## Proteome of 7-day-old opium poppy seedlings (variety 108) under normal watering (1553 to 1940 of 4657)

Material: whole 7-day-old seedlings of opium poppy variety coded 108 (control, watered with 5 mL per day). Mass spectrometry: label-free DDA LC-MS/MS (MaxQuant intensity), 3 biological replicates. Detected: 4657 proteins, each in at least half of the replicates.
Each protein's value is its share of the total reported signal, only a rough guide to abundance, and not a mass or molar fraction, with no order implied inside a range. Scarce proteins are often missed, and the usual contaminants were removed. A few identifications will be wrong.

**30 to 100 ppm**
{"gene": "C5167_000177", "protein name": "Mitochondrial glycoprotein"}
{"gene": "C5167_000380", "protein name": "Vesicle-fusing ATPase"}
{"gene": "C5167_000512", "protein name": "Beta-galactosidase"}
{"gene": "C5167_001077", "protein name": "V-type proton ATPase subunit G"}
{"gene": "C5167_001080", "protein name": "Dolichyl-diphosphooligosaccharide--protein glycosyltransferase subunit 1"}
{"gene": "C5167_001115", "protein name": "non-specific serine/threonine protein kinase"}
{"gene": "C5167_001201", "protein name": "N-acetyltransferase domain-containing protein"}
{"gene": "C5167_001237", "protein name": "LEA_2 domain-containing protein"}
{"gene": "C5167_001296", "protein name": "t-SNARE coiled-coil homology domain-containing protein"}
{"gene": "C5167_001388", "protein name": "Chlorophyll a-b binding protein, chloroplastic"}
{"gene": "C5167_001436", "protein name": "Uncharacterized protein"}
{"gene": "C5167_001488", "protein name": "Uncharacterized protein"}
{"gene": "C5167_001517", "protein name": "W2 domain-containing protein"}
{"gene": "C5167_001564", "protein name": "DUF3007 family protein"}
{"gene": "C5167_001569", "protein name": "50S ribosomal protein 5, chloroplastic"}
{"gene": "C5167_001620", "protein name": "Glutaredoxin domain-containing protein"}
{"gene": "C5167_001679", "protein name": "Signal peptide peptidase"}
{"gene": "C5167_001695", "protein name": "Dihydroorotate dehydrogenase (quinone), mitochondrial"}
{"gene": "C5167_001750", "protein name": "Annexin"}
{"gene": "C5167_001856", "protein name": "Peptidyl-prolyl cis-trans isomerase"}
{"gene": "C5167_001946", "protein name": "H/ACA ribonucleoprotein complex subunit"}
{"gene": "C5167_001955", "protein name": "Superoxide dismutase"}
{"gene": "C5167_002129", "protein name": "Protein kinase domain-containing protein"}
{"gene": "C5167_002280", "protein name": "Pyr_redox_2 domain-containing protein"}
{"gene": "C5167_002452", "protein name": "Rhodanese domain-containing protein"}
{"gene": "C5167_002544", "protein name": "Nicalin"}
{"gene": "C5167_002553", "protein name": "Signal peptidase complex subunit 2"}
{"gene": "C5167_002650", "protein name": "PI31_Prot_N domain-containing protein"}
{"gene": "C5167_002806", "protein name": "CN hydrolase domain-containing protein"}
{"gene": "C5167_002850", "protein name": "UBC core domain-containing protein"}
{"gene": "C5167_002863", "protein name": "ADF-H domain-containing protein"}
{"gene": "C5167_002908", "protein name": "Membrane insertase YidC/Oxa/ALB C-terminal domain-containing protein"}
{"gene": "C5167_002955", "protein name": "zf-Tim10_DDP domain-containing protein"}
{"gene": "C5167_003161", "protein name": "Glucan endo-1,3-beta-D-glucosidase"}
{"gene": "C5167_003206", "protein name": "Elongation factor 1-alpha"}
{"gene": "C5167_003608", "protein name": "Uncharacterized protein"}
{"gene": "C5167_003645", "protein name": "Tudor domain-containing protein"}
{"gene": "C5167_003686", "protein name": "AIG1-type G domain-containing protein"}
{"gene": "C5167_004334", "protein name": "Glutamine amidotransferase"}
{"gene": "C5167_004507", "protein name": "Exocyst complex component Sec10"}
{"gene": "C5167_004694", "protein name": "Hydroxymethylglutaryl-CoA synthase"}
{"gene": "C5167_004872", "protein name": "HMA domain-containing protein"}
{"gene": "C5167_004956", "protein name": "RNA helicase"}
{"gene": "C5167_005008", "protein name": "Lipase_GDSL domain-containing protein"}
{"gene": "C5167_005009", "protein name": "Lipase_GDSL domain-containing protein"}
{"gene": "C5167_005127", "protein name": "PHB domain-containing protein"}
{"gene": "C5167_005242", "protein name": "Ribosomal protein S11"}
{"gene": "C5167_005273", "protein name": "Coatomer subunit zeta"}
{"gene": "C5167_005484", "protein name": "H15 domain-containing protein"}
{"gene": "C5167_005493", "protein name": "Peptidylprolyl isomerase"}
{"gene": "C5167_005560", "protein name": "Phosphoglucomutase (alpha-D-glucose-1,6-bisphosphate-dependent)"}
{"gene": "C5167_005705", "protein name": "Protein kinase domain-containing protein"}
{"gene": "C5167_005880", "protein name": "GOLD domain-containing protein"}
{"gene": "C5167_005907", "protein name": "Endosulphine"}
{"gene": "C5167_005930", "protein name": "Methyltransferase"}
{"gene": "C5167_005939", "protein name": "PDZ domain-containing protein"}
{"gene": "C5167_006044", "protein name": "GSDH domain-containing protein"}
{"gene": "C5167_006151", "protein name": "RRM domain-containing protein"}
{"gene": "C5167_006442", "protein name": "Peptidylprolyl isomerase"}
{"gene": "C5167_006637", "protein name": "Uncharacterized protein"}
{"gene": "C5167_006740", "protein name": "Translocon-associated protein subunit beta"}
{"gene": "C5167_006815", "protein name": "GRAM domain-containing protein"}
{"gene": "C5167_006844", "protein name": "Ribonuclease"}
{"gene": "C5167_006947", "protein name": "Phenylalanine--tRNA ligase"}
{"gene": "C5167_008127", "protein name": "Phospho-2-dehydro-3-deoxyheptonate aldolase"}
{"gene": "C5167_008128", "protein name": "Uncharacterized protein"}
{"gene": "C5167_008147", "protein name": "Uncharacterized protein"}
{"gene": "C5167_008243", "protein name": "Asparagine synthetase [glutamine-hydrolyzing]"}
{"gene": "C5167_008348", "protein name": "SHSP domain-containing protein"}
{"gene": "C5167_008407", "protein name": "TFIIB-type domain-containing protein"}
{"gene": "C5167_008504", "protein name": "M20_dimer domain-containing protein"}
{"gene": "C5167_008528", "protein name": "Uncharacterized protein"}
{"gene": "C5167_008907", "protein name": "DJ-1/PfpI domain-containing protein"}
{"gene": "C5167_008926", "protein name": "PMR5N domain-containing protein"}
{"gene": "C5167_009160", "protein name": "Secretory carrier-associated membrane protein"}
{"gene": "C5167_009163", "protein name": "Glycine-rich protein"}
{"gene": "C5167_009291", "protein name": "Dolichyl-diphosphooligosaccharide--protein glycosyltransferase subunit 3B"}
{"gene": "C5167_009354", "protein name": "starch synthase"}
{"gene": "C5167_009384", "protein name": "Endoplasmic reticulum transmembrane protein"}
{"gene": "C5167_009458", "protein name": "PB1 domain-containing protein"}
{"gene": "C5167_009488", "protein name": "Lipid-binding serum glycoprotein C-terminal domain-containing protein"}
{"gene": "C5167_009578", "protein name": "FAS1 domain-containing protein"}
{"gene": "C5167_009676", "protein name": "Transmembrane 9 superfamily member"}
{"gene": "C5167_009764", "protein name": "Dihydrolipoamide acetyltransferase component of pyruvate dehydrogenase complex"}
{"gene": "C5167_010232", "protein name": "Serine carboxypeptidase S28 family protein"}
{"gene": "C5167_010288", "protein name": "GDP-mannose 4,6-dehydratase"}
{"gene": "C5167_010340", "protein name": "Uncharacterized protein"}
{"gene": "C5167_010513", "protein name": "Cytochrome P450"}
{"gene": "C5167_010550", "protein name": "MaoC-like domain-containing protein"}
{"gene": "C5167_010996", "protein name": "EF-hand domain-containing protein"}
{"gene": "C5167_011040", "protein name": "Small nuclear ribonucleoprotein Sm D3"}
{"gene": "C5167_011044", "protein name": "LysM domain-containing protein"}
{"gene": "C5167_011053", "protein name": "Uncharacterized protein"}
{"gene": "C5167_011294", "protein name": "Isocitrate dehydrogenase"}
{"gene": "C5167_011383", "protein name": "Sulfurtransferase"}
{"gene": "C5167_011385", "protein name": "UTP-monosaccharide-1-phosphate uridylyltransferase"}
{"gene": "C5167_011474", "protein name": "Uncharacterized protein"}
{"gene": "C5167_011506", "protein name": "Uncharacterized protein"}
{"gene": "C5167_011509", "protein name": "tRNA-binding domain-containing protein"}
{"gene": "C5167_011658", "protein name": "Cupin type-1 domain-containing protein"}
{"gene": "C5167_012154", "protein name": "Heat shock factor binding protein"}
{"gene": "C5167_012297", "protein name": "PAP_fibrillin domain-containing protein"}
{"gene": "C5167_012312", "protein name": "Peroxidase"}
{"gene": "C5167_012429", "protein name": "Miraculin-like"}
{"gene": "C5167_012584", "protein name": "Alba domain-containing protein"}
{"gene": "C5167_012675", "protein name": "Phytocyanin domain-containing protein"}
{"gene": "C5167_012677", "protein name": "MBD domain-containing protein"}
{"gene": "C5167_012884", "protein name": "Uncharacterized protein"}
{"gene": "C5167_012978", "protein name": "Transmembrane 9 superfamily member"}
{"gene": "C5167_013043", "protein name": "LysM domain-containing protein"}
{"gene": "C5167_013080", "protein name": "tRNA_edit domain-containing protein"}
{"gene": "C5167_013176", "protein name": "Trafficking protein particle complex subunit"}
{"gene": "C5167_013198", "protein name": "Glutathione transferase"}
{"gene": "C5167_013322", "protein name": "Methyltransferase"}
{"gene": "C5167_013337", "protein name": "Tyrosine--tRNA ligase"}
{"gene": "C5167_013419", "protein name": "Uncharacterized protein"}
{"gene": "C5167_013433", "protein name": "Uncharacterized protein"}
{"gene": "C5167_013451", "protein name": "60S ribosomal protein L6"}
{"gene": "C5167_013818", "protein name": "Glycosyltransferase N-terminal domain-containing protein"}
{"gene": "C5167_013874", "protein name": "Expansin-like EG45 domain-containing protein"}
{"gene": "C5167_013887", "protein name": "non-specific serine/threonine protein kinase"}
{"gene": "C5167_013907", "protein name": "Peptidylprolyl isomerase"}
{"gene": "C5167_013963", "protein name": "NAD(P)H dehydrogenase (quinone)"}
{"gene": "C5167_013997", "protein name": "4-hydroxy-3-methylbut-2-enyl diphosphate reductase"}
{"gene": "C5167_014173", "protein name": "Uncharacterized protein"}
{"gene": "C5167_014206", "protein name": "1,4-dihydroxy-2-naphthoyl-CoA synthase"}
{"gene": "C5167_014260", "protein name": "Amidase domain-containing protein"}
{"gene": "C5167_014462", "protein name": "Isoleucyl-tRNA synthetase"}
{"gene": "C5167_014561", "protein name": "Uncharacterized protein"}
{"gene": "C5167_014643", "protein name": "NADP-dependent oxidoreductase domain-containing protein"}
{"gene": "C5167_014808", "protein name": "PA domain-containing protein"}
{"gene": "C5167_014989", "protein name": "C2 NT-type domain-containing protein"}
{"gene": "C5167_015063", "protein name": "Carbohydrate-binding-like fold protein"}
{"gene": "C5167_015132", "protein name": "Leucine zipper-EF-hand-containing transmembrane protein 1"}
{"gene": "C5167_015151", "protein name": "Tetratricopeptide repeat-like domain-containing protein"}
{"gene": "C5167_015153", "protein name": "AT1G65230-like protein"}
{"gene": "C5167_015199", "protein name": "NADH dehydrogenase [ubiquinone] iron-sulfur protein 3"}
{"gene": "C5167_015217", "protein name": "UBA domain-containing protein"}
{"gene": "C5167_015260", "protein name": "Plasma membrane ATPase"}
{"gene": "C5167_015408", "protein name": "AMP-binding domain-containing protein"}
{"gene": "C5167_015510", "protein name": "PPM-type phosphatase domain-containing protein"}
{"gene": "C5167_015527", "protein name": "Glutamine amidotransferase type-1 domain-containing protein"}
{"gene": "C5167_015626", "protein name": "7-dehydrocholesterol reductase"}
{"gene": "C5167_015706", "protein name": "Terpene cyclase/mutase family member"}
{"gene": "C5167_016959", "protein name": "Importin N-terminal domain-containing protein"}
{"gene": "C5167_016980", "protein name": "Cysteine desulfurase"}
{"gene": "C5167_017102", "protein name": "Uncharacterized protein"}
{"gene": "C5167_017171", "protein name": "Glutamyl-tRNA synthetase"}
{"gene": "C5167_017178", "protein name": "S-adenosylmethionine synthetase N-terminal domain-containing protein"}
{"gene": "C5167_017274", "protein name": "Glutamyl-tRNA synthetase"}
{"gene": "C5167_017455", "protein name": "Exocyst complex component SEC5"}
{"gene": "C5167_017590", "protein name": "Protein kinase domain-containing protein"}
{"gene": "C5167_017639", "protein name": "Peroxidase"}
{"gene": "C5167_017751", "protein name": "HMA domain-containing protein"}
{"gene": "C5167_017948", "protein name": "(S)-coclaurine N-methyltransferase"}
{"gene": "C5167_018114", "protein name": "RRM domain-containing protein"}
{"gene": "C5167_018139", "protein name": "Uncharacterized protein"}
{"gene": "C5167_018504", "protein name": "Acid phosphatase"}
{"gene": "C5167_018778", "protein name": "Translation machinery associated TMA7"}
{"gene": "C5167_018806", "protein name": "WD_REPEATS_REGION domain-containing protein"}
{"gene": "C5167_018811", "protein name": "Aldedh domain-containing protein"}
{"gene": "C5167_018867", "protein name": "PIFI-like Ig-like domain-containing protein"}
{"gene": "C5167_018976", "protein name": "Indole-3-glycerol-phosphate synthase"}
{"gene": "C5167_018978", "protein name": "GOLD domain-containing protein"}
{"gene": "C5167_019038", "protein name": "GrpE protein homolog"}
{"gene": "C5167_019125", "protein name": "non-specific serine/threonine protein kinase"}
{"gene": "C5167_019184", "protein name": "Usp domain-containing protein"}
{"gene": "C5167_019265", "protein name": "Rhodanese domain-containing protein"}
{"gene": "C5167_019268", "protein name": "Trigger factor ribosome-binding bacterial domain-containing protein"}
{"gene": "C5167_019424", "protein name": "Ozone-responsive stress related protein"}
{"gene": "C5167_019730", "protein name": "2Fe-2S ferredoxin-type domain-containing protein"}
{"gene": "C5167_020226", "protein name": "GMC_OxRdtase_N domain-containing protein"}
{"gene": "C5167_020379", "protein name": "Uncharacterized protein"}
{"gene": "C5167_020412", "protein name": "Methylmalonate-semialdehyde dehydrogenase (CoA acylating)"}
{"gene": "C5167_020414", "protein name": "CHCH domain-containing protein"}
{"gene": "C5167_020495", "protein name": "FGGY_C domain-containing protein"}
{"gene": "C5167_020665", "protein name": "Ureidoglycolate hydrolase"}
{"gene": "C5167_020686", "protein name": "Calmodulin"}
{"gene": "C5167_020704", "protein name": "Uncharacterized protein"}
{"gene": "C5167_020736", "protein name": "Cupin type-1 domain-containing protein"}
{"gene": "C5167_020886", "protein name": "Glutaredoxin domain-containing protein"}
{"gene": "C5167_020963", "protein name": "Purple acid phosphatase"}
{"gene": "C5167_020985", "protein name": "NAD(P)-bd_dom domain-containing protein"}
{"gene": "C5167_021303", "protein name": "Uncharacterized protein"}
{"gene": "C5167_021364", "protein name": "Phospholipase D"}
{"gene": "C5167_021390", "protein name": "ATP-dependent Clp protease proteolytic subunit"}
{"gene": "C5167_022090", "protein name": "Sucrose-phosphate synthase"}
{"gene": "C5167_022116", "protein name": "Uncharacterized protein"}
{"gene": "C5167_022194", "protein name": "Acetyl-coenzyme A synthetase"}
{"gene": "C5167_022755", "protein name": "Protein SPIRAL1-like 1"}
{"gene": "C5167_022831", "protein name": "N-acetyltransferase domain-containing protein"}
{"gene": "C5167_022907", "protein name": "3-ketoacyl-CoA synthase"}
{"gene": "C5167_022969", "protein name": "Protein CHUP1, chloroplastic"}
{"gene": "C5167_023014", "protein name": "TPR_REGION domain-containing protein"}
{"gene": "C5167_023127", "protein name": "BRO1 domain-containing protein"}
{"gene": "C5167_023263", "protein name": "Cysteine proteinase"}
{"gene": "C5167_023592", "protein name": "PAP_fibrillin domain-containing protein"}
{"gene": "C5167_023638", "protein name": "Clu domain-containing protein"}
{"gene": "C5167_023725", "protein name": "Preprotein translocase subunit SECE1"}
{"gene": "C5167_023730", "protein name": "AAI domain-containing protein"}
{"gene": "C5167_023943", "protein name": "Actin-related protein 4"}
{"gene": "C5167_023975", "protein name": "Ribosomal_S7 domain-containing protein"}
{"gene": "C5167_024114", "protein name": "Cupin type-1 domain-containing protein"}
{"gene": "C5167_024130", "protein name": "RRM domain-containing protein"}
{"gene": "C5167_024156", "protein name": "Glycolipid transfer protein domain-containing protein"}
{"gene": "C5167_024290", "protein name": "Peptidase A1 domain-containing protein"}
{"gene": "C5167_024293", "protein name": "Uncharacterized protein"}
{"gene": "C5167_024374", "protein name": "Uncharacterized protein"}
{"gene": "C5167_024398", "protein name": "Methyltransf_11 domain-containing protein"}
{"gene": "C5167_024401", "protein name": "UDP-glucose:glycoprotein glucosyltransferase"}
{"gene": "C5167_024468", "protein name": "Epimerase domain-containing protein"}
{"gene": "C5167_024769", "protein name": "Expansin"}
{"gene": "C5167_024961", "protein name": "Lipase_GDSL domain-containing protein"}
{"gene": "C5167_025119", "protein name": "PCI domain-containing protein"}
{"gene": "C5167_025163", "protein name": "Isopentenyl-diphosphate Delta-isomerase"}
{"gene": "C5167_025241", "protein name": "Extensin domain-containing protein"}
{"gene": "C5167_025268", "protein name": "Coatomer subunit delta"}
{"gene": "C5167_025435", "protein name": "Uncharacterized protein"}
{"gene": "C5167_025468", "protein name": "Uncharacterized protein"}
{"gene": "C5167_025561", "protein name": "Aldedh domain-containing protein"}
{"gene": "C5167_025738", "protein name": "Uncharacterized protein"}
{"gene": "C5167_025745", "protein name": "Uncharacterized protein"}
{"gene": "C5167_031378", "protein name": "AB hydrolase-1 domain-containing protein"}
{"gene": "C5167_031422", "protein name": "Cupin type-1 domain-containing protein"}
{"gene": "C5167_031494", "protein name": "Oxidored_q6 domain-containing protein"}
{"gene": "C5167_031505", "protein name": "Ribosomal_L2_C domain-containing protein"}
{"gene": "C5167_031564", "protein name": "GFO_IDH_MocA domain-containing protein"}
{"gene": "C5167_031678", "protein name": "60S ribosomal protein L31"}
{"gene": "C5167_031924", "protein name": "Uncharacterized protein"}
{"gene": "C5167_031984", "protein name": "Suppressor of forked domain-containing protein"}
{"gene": "C5167_031992", "protein name": "Transmembrane protein"}
{"gene": "C5167_032032", "protein name": "RRM domain-containing protein"}
{"gene": "C5167_032035", "protein name": "Ribosomal protein L21"}
{"gene": "C5167_032092", "protein name": "G3BP-like protein"}
{"gene": "C5167_032107", "protein name": "Aspartate aminotransferase"}
{"gene": "C5167_032111", "protein name": "Tr-type G domain-containing protein"}
{"gene": "C5167_032212", "protein name": "Beta-ketoacyl-[acyl-carrier-protein] synthase III"}
{"gene": "C5167_032261", "protein name": "Ubiquitin carboxyl-terminal hydrolase"}
{"gene": "C5167_032262", "protein name": "Oleosin"}
{"gene": "C5167_032314", "protein name": "MSP domain-containing protein"}
{"gene": "C5167_032356", "protein name": "RRM domain-containing protein"}
{"gene": "C5167_032397", "protein name": "Helicase ATP-binding domain-containing protein"}
{"gene": "C5167_032419", "protein name": "Tobamovirus multiplication protein 2A"}
{"gene": "C5167_032502", "protein name": "PKS_ER domain-containing protein"}
{"gene": "C5167_032508", "protein name": "Thioredoxin-like_fold domain-containing protein"}
{"gene": "C5167_032536", "protein name": "Ubiquitin carboxyl-terminal hydrolase"}
{"gene": "C5167_032613", "protein name": "Pectin acetylesterase"}
{"gene": "C5167_032639", "protein name": "PsbP domain-containing protein"}
{"gene": "C5167_032705", "protein name": "Secretory carrier-associated membrane protein"}
{"gene": "C5167_032859", "protein name": "CpSecY"}
{"gene": "C5167_032969", "protein name": "AP-1 complex subunit gamma"}
{"gene": "C5167_033047", "protein name": "TOG domain-containing protein"}
{"gene": "C5167_033162", "protein name": "Aspartyl aminopeptidase"}
{"gene": "C5167_033282", "protein name": "DJ-1/PfpI domain-containing protein"}
{"gene": "C5167_033348", "protein name": "Transmembrane 9 superfamily member"}
{"gene": "C5167_033373", "protein name": "Pyruvate kinase"}
{"gene": "C5167_033490", "protein name": "ATP-dependent Clp protease proteolytic subunit"}
{"gene": "C5167_033885", "protein name": "Phosphoserine aminotransferase"}
{"gene": "C5167_034284", "protein name": "NADPH--cytochrome P450 reductase"}
{"gene": "C5167_034327", "protein name": "MPN domain-containing protein"}
{"gene": "C5167_034410", "protein name": "HP domain-containing protein"}
{"gene": "C5167_034546", "protein name": "LIM zinc-binding domain-containing protein"}
{"gene": "C5167_034663", "protein name": "Bet_v_1 domain-containing protein"}
{"gene": "C5167_034733", "protein name": "Alpha-galactosidase"}
{"gene": "C5167_034864", "protein name": "Fe-S cluster assembly factor HCF101, chloroplastic"}
{"gene": "C5167_034875", "protein name": "AAI domain-containing protein"}
{"gene": "C5167_034980", "protein name": "non-specific serine/threonine protein kinase"}
{"gene": "C5167_035056", "protein name": "LRRNT_2 domain-containing protein"}
{"gene": "C5167_035202", "protein name": "Peroxin-14"}
{"gene": "C5167_035629", "protein name": "Clu domain-containing protein"}
{"gene": "C5167_036334", "protein name": "Secoisolariciresinol dehydrogenase"}
{"gene": "C5167_036546", "protein name": "Glutathione transferase"}
{"gene": "C5167_036593", "protein name": "Glycine cleavage system H protein"}
{"gene": "C5167_037067", "protein name": "Ribonucleoside-diphosphate reductase"}
{"gene": "C5167_037298", "protein name": "Gamma-soluble NSF attachment protein"}
{"gene": "C5167_037389", "protein name": "Proline iminopeptidase"}
{"gene": "C5167_037474", "protein name": "alpha-glucosidase"}
{"gene": "C5167_037518", "protein name": "Chloroplast thylakoid membrane"}
{"gene": "C5167_037781", "protein name": "PNP_UDP_1 domain-containing protein"}
{"gene": "C5167_037798", "protein name": "Signal sequence receptor subunit alpha"}
{"gene": "C5167_037871", "protein name": "Uncharacterized protein"}
{"gene": "C5167_038002", "protein name": "Dehydrin"}
{"gene": "C5167_038004", "protein name": "Peptidylprolyl isomerase"}
{"gene": "C5167_038076", "protein name": "Cyclase"}
{"gene": "C5167_038139", "protein name": "PRISE-like Rossmann-fold domain-containing protein"}
{"gene": "C5167_038321", "protein name": "Piwi domain-containing protein"}
{"gene": "C5167_038397", "protein name": "GBF-interacting protein 1 N-terminal domain-containing protein"}
{"gene": "C5167_038502", "protein name": "COP9 signalosome complex subunit 4"}
{"gene": "C5167_038552", "protein name": "NAD(P)H-hydrate epimerase"}
{"gene": "C5167_038653", "protein name": "DUF760 domain-containing protein"}
{"gene": "C5167_038909", "protein name": "4-hydroxy-4-methyl-2-oxoglutarate aldolase"}
{"gene": "C5167_038914", "protein name": "DUF2996 domain-containing protein"}
{"gene": "C5167_039002", "protein name": "DEK_C domain-containing protein"}
{"gene": "C5167_039089", "protein name": "Microtubule-associated protein MAP65-1a"}
{"gene": "C5167_039277", "protein name": "aconitate hydratase"}
{"gene": "C5167_039478", "protein name": "Proton pump-interactor 1"}
{"gene": "C5167_039510", "protein name": "ATP synthase protein MI25"}
{"gene": "C5167_039706", "protein name": "Serine/threonine-protein phosphatase 5"}
{"gene": "C5167_039793", "protein name": "DNA helicase"}
{"gene": "C5167_039891", "protein name": "RRM domain-containing protein"}
{"gene": "C5167_040084", "protein name": "Inositol-1-monophosphatase"}
{"gene": "C5167_040123", "protein name": "Cystatin domain-containing protein"}
{"gene": "C5167_040200", "protein name": "Uncharacterized protein"}
{"gene": "C5167_040332", "protein name": "SAICAR synthetase"}
{"gene": "C5167_040631", "protein name": "60S ribosomal protein L38"}
{"gene": "C5167_040969", "protein name": "Bet_v_1 domain-containing protein"}
{"gene": "C5167_041042", "protein name": "XendoU domain-containing protein"}
{"gene": "C5167_041118", "protein name": "Uncharacterized protein"}
{"gene": "C5167_042179", "protein name": "Expansin"}
{"gene": "C5167_042300", "protein name": "Ubiquitin-like protease family profile domain-containing protein"}
{"gene": "C5167_042558", "protein name": "Caprin-1 dimerization domain-containing protein"}
{"gene": "C5167_042681", "protein name": "Helicase ATP-binding domain-containing protein"}
{"gene": "C5167_042817", "protein name": "Rho_N domain-containing protein"}
{"gene": "C5167_042822", "protein name": "Uncharacterized protein"}
{"gene": "C5167_042918", "protein name": "Uncharacterized protein"}
{"gene": "C5167_042992", "protein name": "Ubiquitinyl hydrolase 1"}
{"gene": "C5167_043135", "protein name": "ER membrane protein complex subunit 10"}
{"gene": "C5167_043280", "protein name": "TPR_REGION domain-containing protein"}
{"gene": "C5167_043354", "protein name": "TPR_REGION domain-containing protein"}
{"gene": "C5167_043362", "protein name": "Stress-related protein"}
{"gene": "C5167_043557", "protein name": "Cystathionine gamma-synthase"}
{"gene": "C5167_043756", "protein name": "Aminotran_1_2 domain-containing protein"}
{"gene": "C5167_043758", "protein name": "Ribosomal_L18e/L15P domain-containing protein"}
{"gene": "C5167_043769", "protein name": "Peptidase M1 alanyl aminopeptidase C-terminal domain-containing protein"}
{"gene": "C5167_044112", "protein name": "Ubiquitin carboxyl-terminal hydrolase"}
{"gene": "C5167_044123", "protein name": "Serine/threonine-protein phosphatase 2A 55 kDa regulatory subunit B"}
{"gene": "C5167_044178", "protein name": "Methyltransf_11 domain-containing protein"}
{"gene": "C5167_044190", "protein name": "Mycolic acid cyclopropane synthase"}
{"gene": "C5167_044355", "protein name": "Uncharacterized protein"}
{"gene": "C5167_044378", "protein name": "Oleosin"}
{"gene": "C5167_044505", "protein name": "Beta-fructofuranosidase"}
{"gene": "C5167_044880", "protein name": "Dehydroascorbate reductase"}
{"gene": "C5167_045257", "protein name": "PRA1 family protein"}
{"gene": "C5167_045311", "protein name": "Peroxidase"}
{"gene": "C5167_045454", "protein name": "GOLD domain-containing protein"}
{"gene": "C5167_045462", "protein name": "L-ascorbate oxidase"}
{"gene": "C5167_045470", "protein name": "TatD related DNase"}
{"gene": "C5167_045794", "protein name": "FAD-binding PCMH-type domain-containing protein"}
{"gene": "C5167_046269", "protein name": "Methionyl-tRNA synthetase"}
{"gene": "C5167_046273", "protein name": "t-SNARE coiled-coil homology domain-containing protein"}
{"gene": "C5167_046360", "protein name": "Mitogen-activated protein kinase"}
{"gene": "C5167_046602", "protein name": "Leuk-A4-hydro_C domain-containing protein"}
{"gene": "C5167_046684", "protein name": "1,4-alpha-glucan branching enzyme"}
{"gene": "C5167_046743", "protein name": "UBC core domain-containing protein"}
{"gene": "C5167_046790", "protein name": "CPSF_A domain-containing protein"}
{"gene": "C5167_046853", "protein name": "GST N-terminal domain-containing protein"}
{"gene": "C5167_046900", "protein name": "UBC core domain-containing protein"}
{"gene": "C5167_046921", "protein name": "Exocyst subunit Exo70 family protein"}
{"gene": "C5167_046922", "protein name": "LEA_2 domain-containing protein"}
{"gene": "C5167_047058", "protein name": "PfkB domain-containing protein"}
{"gene": "C5167_047418", "protein name": "Mitochondrial import inner membrane translocase subunit"}
{"gene": "C5167_047463", "protein name": "ABC transporter domain-containing protein"}
{"gene": "C5167_047547", "protein name": "Starch synthase, chloroplastic/amyloplastic"}
{"gene": "C5167_047711", "protein name": "Guanylate kinase"}
{"gene": "C5167_047774", "protein name": "Pathogen-related protein"}
{"gene": "C5167_047864", "protein name": "WHy domain-containing protein"}
{"gene": "C5167_047999", "protein name": "Glutathione peroxidase"}
{"gene": "C5167_048040", "protein name": "SLH domain-containing protein"}
{"gene": "C5167_048147", "protein name": "BAHD acyltransferase"}
{"gene": "C5167_048385", "protein name": "PCI domain-containing protein"}
{"gene": "C5167_048479", "protein name": "Bet_v_1 domain-containing protein"}
{"gene": "C5167_048480", "protein name": "Acetyl-CoA carboxytransferase"}
{"gene": "C5167_048579", "protein name": "18 kDa Sin3-associated polypeptide"}
{"gene": "C5167_048696", "protein name": "Dihydroorotase"}
{"gene": "C5167_048785", "protein name": "Protein LOW PSII ACCUMULATION 2, chloroplastic"}
{"gene": "C5167_048845", "protein name": "Uncharacterized protein"}
{"gene": "C5167_049105", "protein name": "IF3_C domain-containing protein"}
{"gene": "C5167_049161", "protein name": "Cytochrome b5 heme-binding domain-containing protein"}
{"gene": "C5167_049208", "protein name": "diacylglycerol kinase"}
{"gene": "C5167_049259", "protein name": "GDP-L-fucose synthase"}
{"gene": "C5167_049316", "protein name": "Major facilitator superfamily domain-containing protein 5"}
{"gene": "C5167_049350", "protein name": "Starch synthase, chloroplastic/amyloplastic"}
{"gene": "C5167_049572", "protein name": "t-SNARE coiled-coil homology domain-containing protein"}
{"gene": "C5167_049764", "protein name": "Malate dehydrogenase"}
{"gene": "C5167_049780", "protein name": "Mg-protoporphyrin IX chelatase"}
{"gene": "C5167_049794", "protein name": "COP9 signalosome complex subunit 6"}
{"gene": "C5167_050202", "protein name": "Uncharacterized protein"}
{"gene": "C5167_050288", "protein name": "Methionine aminopeptidase"}
{"gene": "C5167_050319", "protein name": "Glutaminyl-tRNA synthetase"}
{"gene": "C5167_050485", "protein name": "WD_REPEATS_REGION domain-containing protein"}
{"gene": "C5167_050526", "protein name": "Thioredoxin domain-containing protein"}
{"gene": "C5167_050692", "protein name": "Serine/threonine-protein phosphatase"}
{"gene": "C5167_050820", "protein name": "MAR-binding filament-like protein 1-1"}
{"gene": "C5167_051044", "protein name": "Superoxide dismutase"}
{"gene": "C5167_051192", "protein name": "Clp R domain-containing protein"}
{"gene": "EIF6", "protein name": "Eukaryotic translation initiation factor 6"}

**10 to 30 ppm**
{"symbol": "C5167_000054", "protein name": "TOG domain-containing protein"}
{"symbol": "C5167_013447", "protein name": "Thiamine-phosphate pyrophosphorylase"}